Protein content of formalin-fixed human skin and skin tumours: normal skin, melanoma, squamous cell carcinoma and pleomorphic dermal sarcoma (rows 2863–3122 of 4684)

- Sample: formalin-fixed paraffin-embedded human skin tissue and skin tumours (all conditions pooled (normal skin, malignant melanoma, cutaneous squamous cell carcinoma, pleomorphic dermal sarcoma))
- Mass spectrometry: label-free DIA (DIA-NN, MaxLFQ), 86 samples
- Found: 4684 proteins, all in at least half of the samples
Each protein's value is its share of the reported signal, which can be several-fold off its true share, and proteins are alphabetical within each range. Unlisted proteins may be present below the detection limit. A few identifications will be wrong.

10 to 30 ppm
- ACSS1
- ACY1
- ACYP2
- ADA
- ADI1
- ADNP
- AFG2A
- AGO3
- AGPAT3
- AKAP12
- APOL1
- APP
- ARFGEF1
- ARHGAP45
- ARMC10
- ATP1B1
- ATXN10
- ATXN3
- BAK1
- BCKDK
- BTAF1
- C11orf54
- C8G
- CCDC43
- CCDC93
- CDC73
- CDK1
- CDK6
- CELF2
- CHMP2B
- CHMP6
- CHORDC1
- CLCN7
- CLPB
- CLPTM1L
- CMBL
- CMTR1
- COL8A1
- COX20
- CRNKL1
- CRTAC1
- DDX47
- DDX50
- DHRS7B
- DHTKD1
- DNAJC2
- DOCK2
- DTD1
- DYNLL1
- EEFSEC
- EHBP1L1
- EIF2B5
- EIF2D
- EIF4G3
- ELMOD2
- ELOC
- EMC4
- EMG1
- ENY2
- EOGT
- EPHA2
- EPS15L1
- EPS8L2
- ERGIC2
- ERGIC3
- EXOC1
- EXOSC4
- FAM3C
- FARP1
- FCGBP
- FMNL2
- FMR1
- FRMD8
- GABPA
- GALNT1
- GAN
- GEMIN5
- GHDC
- GIMAP1
- GK
- GLMN
- GLRX
- GMIP
- GOLGA4
- GORASP2
- GPAA1
- GPHN
- GSTM1
- HAGH
- HLA-DPA1
- HSPA4L
- HTRA2
- ICAM3
- IGBP1
- IGHA2
- IL16
- IMPACT
- INTS11
- ITIH3
- ITSN2
- IWS1
- KCNAB2
- KIFBP
- KLK10
- KLKB1
- LAMA2
- LDAH
- LIPA
- LPCAT3
- LRSAM1
- LSM2
- LSP1
- LTBP4
- LUZP1
- MAN2B1
- MAP7
- MARK3
- MEPCE
- MIA3
- MINPP1
- MIPEP
- MMS19
- MPP1
- MRPL13
- MRPL22
- MRPL38
- MRPS26
- MSH6
- NAE1
- NAGLU
- NBN
- NCDN
- NDRG3
- NDUFA12
- NDUFB9
- NEMF
- NFKB2
- NIP7
- NOL11
- NT5C3A
- NUP37
- NUP62
- NXF1
- PAK1
- PALM2AKAP2
- PANK4
- PARP14
- PCCA
- PCYT2
- PDGFRB
- PHKA2
- PHLDB1
- PIK3R1
- PLA2G4E
- PLEKHF2
- PLXDC2
- PNKP
- POGLUT3
- POLR1A
- PPP5C
- PRNP
- PRPS1
- PSMG1
- PSPH
- PTCD3
- PTPRE
- PUS7
- PWP1
- QTRT1
- RAB3GAP1
- RABGAP1
- RABL3
- RALGAPB
- RAP1GDS1
- RASA1
- RBM3
- RBM34
- REXO2
- RFC3
- RRM1
- RRP1
- S100B
- SCAF4
- SCEL
- SCYL2
- SDCBP
- SEC63
- SEH1L
- SERPINA5
- SERPINA6
- SERPINB13
- SETD3
- SGCD
- SGSH
- SHOC2
- SHTN1
- SIN3A
- SIRPA
- SIRT2
- SLC7A1
- SLMAP
- SMAP1
- SMCHD1
- SMTN
- SOAT1
- SORBS2
- SPATS2L
- SPR
- STK10
- STK4
- STRIP1
- STRN4
- SUN1
- SUPT6H
- SYMPK
- SYNPO
- SYTL1
- TACC1
- TBL1XR1
- TBL3
- TCAF2
- TEX264
- TFAP2A
- THOC2
- THOC6
- TM7SF2
- TMEM160
- TMTC3
- TMX2
- TNFSF13
- TNPO2
- TOR1AIP2
- TRAF2
- TRIM26
- TRIP10
- TRIP4
- TRIR
- TRMT6
- TSR1
- U2SURP
- UBE2R2
- UBE3A
- UBE4B
- USE1
- USP10
- UTP20
- VAV1
- VPS26B
- VPS33A
- VPS53
- VTI1B
- WDR12
- WDR3
- WDR75
- WDR81
- WDR91
- WIPI1
- XPC
- XRCC1
- ZC3H11A